## Commd8 (COMM domain-containing protein 8) in Mus musculus

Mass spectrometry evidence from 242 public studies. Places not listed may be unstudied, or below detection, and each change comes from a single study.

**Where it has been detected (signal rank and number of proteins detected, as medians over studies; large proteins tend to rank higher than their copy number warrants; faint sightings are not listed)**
* Hoxb8-derived macrophages — rank 1400 of 5100 (2 studies, 1200 to 1700)
* mast cells — rank 1800 of 6600 (1 study)
* fetal liver HSPCs — rank 1500 of 3800 (1 study)
* renal proximal tubule cells — rank 1100 of 2000 (1 study)
* microglia — rank 2000 of 6100 (6 studies, 1400 to 4300)
* Hoxb8 progenitor cells — rank 1800 of 4800 (1 study)
* pericytes — rank 1800 of 5000 (1 study)
* epididymal white adipose tissue — rank 2100 of 6200 (3 studies, 1900 to 2800)
* splenic red pulp macrophages — rank 2300 of 6400 (1 study)
* bone marrow-derived macrophages — rank 2200 of 6100 (7 studies, 1900 to 2600)
* intestine — rank 2600 of 7800 (2 studies, 2500 to 2700)
* calvarial osteoblasts — rank 2100 of 4800 (1 study)
* peritoneal macrophages — rank 2500 of 6800 (1 study)
* hippocampal neurons — rank 2700 of 8000 (1 study)
* glomerulus — rank 2600 of 7400 (2 studies, 1700 to 3500)
* liver-recruited macrophages — rank 2100 of 4600 (1 study)
* pluripotent stem cells — rank 2600 of 7000 (1 study)
* gonadal white adipocytes — rank 2700 of 7600 (1 study)
* Hoxb8-derived neutrophils — rank 2000 of 3900 (1 study)
* macrophages — rank 2300 of 5500 (2 studies, 2200 to 2500)
* lung tumor — rank 2400 of 5500 (1 study)
* embryonic fibroblasts — rank 2500 of 6000 (14 studies, middle half 2400 to 3200)
* preosteoclasts — rank 2400 of 5600 (1 study)
* immortalized bone marrow-derived macrophages — rank 2200 of 4400 (3 studies, 1800 to 2400)
* spinal cord neural stem cells — rank 2400 of 5400 (1 study)
* bone marrow neutrophils — rank 2000 of 3400 (1 study)
* AML cells — rank 2600 of 5600 (1 study)
* lung fibroblasts — rank 2900 of 7100 (1 study)
* Hepa 1-6 cells — rank 2700 of 6100 (2 studies, 1900 to 3500)
* Ba/F3 cells — rank 2600 of 5300 (2 studies, 2300 to 2800)
* cerebellum — rank 2700 of 5700 (2 studies, 2400 to 3100)
* pancreatic cancer cells — rank 3000 of 7100 (1 study)
* BV-2 cells — rank 3100 of 7100 (2 studies, 2600 to 3500)
* mIMCD3 cells — rank 2700 of 5400 (1 study)
* skin fibroblasts — rank 2700 of 5400 (1 study)
* MutuDC cells — rank 2900 of 6400 (1 study)
* bone marrow-derived dendritic cells — rank 2100 of 3200 (1 study)
* aorta — rank 2600 of 4800 (1 study)
* blood progenitor cells — rank 3400 of 8300 (1 study)
* liver sinusoidal endothelial cells — rank 3000 of 6500 (1 study)
* primary myoblasts — rank 2900 of 6000 (1 study)
* hypothalamus — rank 3300 of 7100 (2 studies, 2800 to 3700)
* hepatocytes — rank 3400 of 7600 (3 studies, 790 to 4800)
* brown adipose tissue — rank 3000 of 6000 (3 studies, 1700 to 3700)
* B16-F10 cells — rank 3300 of 7400 (1 study)
* B16 cells — rank 2900 of 5600 (1 study)
* kidney — rank 3200 of 6700 (10 studies, middle half 2600 to 4000)
* reprogrammed hepatocytes — rank 2400 of 3800 (1 study)
* hematopoietic progenitor cells — rank 3200 of 6600 (1 study)
* CD4+ T cells — rank 3200 of 6600 (4 studies, 2900 to 4200)
* small cell lung cancer cells — rank 3000 of 5700 (1 study)
* cerebral cortex — rank 3300 of 6700 (6 studies, 2400 to 4100)
* spinal cord stem cell cultures — rank 2800 of 4900 (1 study)
* brain — rank 3100 of 6000 (17 studies, middle half 2700 to 4400)
* pancreatic islets — rank 3100 of 5900 (3 studies, 2500 to 3300)
* retinal progenitor cells — rank 2900 of 4700 (1 study)
* ovary — rank 3400 of 6900 (2 studies, 3200 to 3700)
* RAW264.7 cells — rank 3000 of 5100 (2 studies, 2800 to 3100)
* liver — rank 3200 of 6000 (30 studies, middle half 2600 to 3800)
* hippocampus — rank 3400 of 6800 (6 studies, 2500 to 4600)
* diaphragm — rank 3300 of 6100 (1 study)
* astrocytes — rank 3500 of 6800 (2 studies, 3300 to 3700)
* AML12 cells — rank 3200 of 5800 (2 studies, 2500 to 4000)
* embryonic stem cells — rank 3100 of 5400 (12 studies, middle half 2700 to 3300)
* MIN6 cells — rank 3200 of 5600 (2 studies, 1500 to 4900)
* pancreatic epithelial cells — rank 3100 of 5400 (1 study)
* subcutaneous white adipose tissue — rank 3700 of 7100 (2 studies, 3500 to 3900)
* lung — rank 3600 of 6600 (5 studies, 2900 to 4100)
* spleen — rank 4000 of 8100 (7 studies, 2500 to 5100)
* heart — rank 3100 of 4700 (6 studies, 2400 to 4400)
* podocytes — rank 3800 of 7400 (1 study)
* thalamus — rank 4200 of 8800 (1 study)
* iKras PDAC cells — rank 3200 of 5100 (1 study)
* femur — rank 3600 of 6200 (1 study)
* bEnd.3 cells — rank 3400 of 5600 (1 study)
* forearm bone — rank 3600 of 6400 (1 study)
* thymus — rank 4100 of 7900 (2 studies, 3600 to 4500)
* colon epithelial cells — rank 3800 of 6800 (3 studies, 3100 to 4200)
* cultured microglia — rank 3900 of 7000 (1 study)
* activated B cells — rank 4100 of 7800 (2 studies, 3700 to 4500)
* colon — rank 4400 of 8800 (3 studies, 3800 to 5200)
* spinal cord — rank 3900 of 6900 (1 study)
* stomach — rank 4200 of 8000 (2 studies, 2800 to 5500)
* fibroblasts — rank 4200 of 7900 (1 study)
* striatum — rank 4300 of 8300 (2 studies, 4000 to 4600)
* CD8+ T cells — rank 3900 of 6900 (6 studies, 3100 to 4400)
* embryonic cerebral cortex — rank 3700 of 6200 (2 studies, 3500 to 3900)
* testis — rank 4700 of 9600 (2 studies, 4200 to 5100)
* forebrain — rank 4200 of 7600 (1 study)
* cortex — rank 3900 of 6700 (1 study)
* brain endothelial cells — rank 3800 of 6400 (2 studies, 3700 to 4000)
* gonadal adipose tissue — rank 3900 of 6400 (1 study)
* B cells — rank 4100 of 7200 (2 studies, 3400 to 4800)
* pelvis — rank 3800 of 6100 (1 study)
* glomeruli — rank 4800 of 9700 (1 study)
* adipose tissue — rank 4000 of 6500 (1 study)
* small intestine — rank 4100 of 6900 (1 study)
* prefrontal cortex — rank 3800 of 5700 (2 studies, 3500 to 4200)
* T cells — rank 4200 of 6800 (2 studies, 3700 to 4700)
* large intestine — rank 4400 of 7300 (1 study)
* lung adenocarcinoma cells — rank 3800 of 5500 (1 study)
* kidney tubules — rank 4000 of 6100 (2 studies, 3700 to 4400)
* intestinal epithelial cells — rank 4500 of 7300 (1 study)
* somites — rank 4500 of 7500 (1 study)
* skeletal muscle — rank 4600 of 7500 (2 studies, 4000 to 5100)
* Th17 cells — rank 4100 of 6000 (1 study)
* mammary xenograft tumor (Homo sapiens with Mus musculus) — rank 4800 of 8100 (1 study)
* cytotoxic T cells — rank 4400 of 6800 (3 studies, 3400 to 4500)
* lymph node T cells — rank 4500 of 7000 (1 study)
* bone marrow inflammatory monocytes — rank 4400 of 6700 (1 study)
* NIH-3T3 cells — rank 4400 of 6800 (2 studies, 4300 to 4600)
* anterior presomitic mesoderm — rank 4800 of 7500 (1 study)
* hepatoma cells — rank 5200 of 8600 (1 study)
* embryo head — rank 4800 of 7400 (1 study)
* ML-1 cells — rank 4700 of 7000 (1 study)
* IMG microglial cells — rank 5200 of 8100 (1 study)
* cortical neurons — rank 4800 of 6900 (3 studies, 3800 to 5400)
* posterior presomitic mesoderm — rank 5000 of 7400 (1 study)
* dorsal root ganglion — rank 5100 of 7600 (2 studies, 3500 to 6600)
* retina — rank 5200 of 7700 (1 study)
* kidney glomerulus — rank 6000 of 8800 (1 study)
* primary neurons — rank 6200 of 9200 (1 study)

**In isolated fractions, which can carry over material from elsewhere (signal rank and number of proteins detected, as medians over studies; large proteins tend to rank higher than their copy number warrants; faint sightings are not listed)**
* kidney, nuclear extract — rank 1100 of 7200 (1 study)
* liver, nuclear extract — rank 1400 of 6500 (1 study)
* lung, nuclear extract — rank 1800 of 7400 (1 study)

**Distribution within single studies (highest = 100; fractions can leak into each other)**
* fractions of neural stem cells: cytosol 100, whole 73, nucleus 25

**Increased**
* trametinib plus nintedanib (3 days) vs untreated — secreted proteins in concentrated culture supernatant of mouse 9091 pancreatic cancer cells — 1.5× (n=3)
* trametinib plus nintedanib (7 days) vs untreated — secreted proteins in concentrated culture supernatant of mouse 9091 pancreatic cancer cells — 1.5× (n=3)
* activated vs naive — primary B cells from mouse lymph nodes — 4.1× (n=3)
* anti-CD40 + IL-4 (40 h) vs naive — B cells purified from lymph nodes of adult C57BL/6 mice — 2.1× (n=3)
* anti-IgM (40 h) vs naive — B cells purified from lymph nodes of adult C57BL/6 mice — 1.7× (n=3)
* anti-IgM + anti-CD40 (40 h) vs naive — B cells purified from lymph nodes of adult C57BL/6 mice — 1.8× (n=3)
* anti-IgM + anti-CD40 + IL-4 (40 h) vs naive — B cells purified from lymph nodes of adult C57BL/6 mice — 1.9× (n=3)
* anti-IgM + IL-4 (40 h) vs naive — B cells purified from lymph nodes of adult C57BL/6 mice — 2.1× (n=3)
* heterozygous Chchd10 mutant knock-in vs wild type — heart tissue of mice — 1.5× (n=4)

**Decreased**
* anti-CD40 (40 h) vs naive — B cells purified from lymph nodes of adult C57BL/6 mice — 1.8× (n=3)
* wild-type C. rodentium-attached cells (6 dpi) vs uninfected — EpCAM+ colonic epithelial cells sorted from distal colon of C57BL/6 mice — 1.8× (n=3)
* CRM12 C. rodentium-attached cells (6 dpi) vs uninfected — EpCAM+ colonic epithelial cells sorted from distal colon of C57BL/6 mice — 2.1× (n=3)
* serum/LIF steady state vs 2iL ground state — mouse E14Tg2a embryonic stem cells — quantified only in 2iL ground state (n=3)
* epiblast-like stem cells (72 h) vs 2iL ground state — mouse E14Tg2a embryonic stem cells — quantified only in 2iL ground state (n=3)
* 2iL to serum/LIF for 3 days vs 2iL — mouse E14Tg2a embryonic stem cells — quantified only in 2iL ground state (n=3)
* 2iL to serum/LIF for 7 days vs 2iL — mouse E14Tg2a embryonic stem cells — 1.7× (n=3)
* Pam3CSK4 priming then transfected lipid IVa vs untreated — immortalized bone-marrow-derived macrophages from mice — 1.6× (n=3)
* Apc/Smad4 intestinal cancer cachexia vs wild-type littermates, females — liver of C57BL/6N-background mice — 1.4× (n=2)
* old (24 months) vs young (3 months) — whole lung of C57BL/6 mice — quantified only in young (n=4)
* APP NL-G-F knock-in vs wild type, 12 months old — CD11b-positive microglia isolated from cerebrum of mice — 1.7× (n=3)
* E15.5 vs E14 — neocortex lysate of CD-1 mice — 3× (n=3)
* 24 h 2D culture of primary hepatocytes vs whole liver — primary hepatocytes isolated from liver of adult male C57BL/6NTac mice and 2D-cultured vs liver of adult male C57BL/6NTac mice — 3.4× (n=8)
* early diplotene vs late pachytene spermatocytes — sorted male germ cells from mouse testis — 2.1× (n=3)
* fluvastatin pre-treatment vs none, both LPS + IL-4 in normal medium — splenic B cells from adult C57BL/6J mice — 2× (n=4)

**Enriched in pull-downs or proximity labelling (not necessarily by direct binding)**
* astrocyte TurboID pull-down vs tdTomato control pull-down, both PBS-injected — streptavidin pull-downs of biotinylated proteins from cortex of adult mice with astrocyte-specific AAV expression — quantified only in TurboID PBS (n=3)
* astrocyte TurboID pull-down vs tdTomato control pull-down, both LPS-injected — streptavidin pull-downs of biotinylated proteins from cortex of adult mice with astrocyte-specific AAV expression — quantified only in TurboID LPS (n=3)

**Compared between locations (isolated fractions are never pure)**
* nucleus vs whole cell input — mouse neural stem cells — 2.9× lower (n=4)
* nucleus vs cytosol — mouse neural stem cells — 4× lower (n=4)